Fecal metabolites of FVB mice with high-fat-diet-driven liver cancer

Feces were collected at five months from FVB mice on a high-fat diet, in a model where fatty liver progresses through steatohepatitis (NASH) to hepatocellular carcinoma. The study behind the model links this progression to suppression of CD8+ T cells that would otherwise attack the tumour. Molecules were named by matching fragment spectra to reference libraries, so only a small subset is identified.

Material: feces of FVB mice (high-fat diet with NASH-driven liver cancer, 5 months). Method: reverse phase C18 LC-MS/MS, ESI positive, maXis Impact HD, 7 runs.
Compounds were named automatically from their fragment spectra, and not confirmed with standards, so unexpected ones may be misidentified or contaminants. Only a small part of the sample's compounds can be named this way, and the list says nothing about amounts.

| molecule | runs seen in |
| --- | --- |
| Methionine | 7/7 |
| Tyrosine | 7/7 |
| 12-Ketolithocholic acid | 3/7 |
| Glycyl-phenylalanine | 2/7 |
| Taurohyocholic acid | 2/7 |

Besides amino acids and a dipeptide, the identifications include a bacterially modified bile acid, 12-ketolithocholic acid, and a taurine-conjugated bile acid. Spectra cannot reliably tell hyocholic from muricholic acid isomers, and taurine-conjugated muricholic acids are abundant in mice, so the taurohyocholic acid assignment may stand for a related isomer.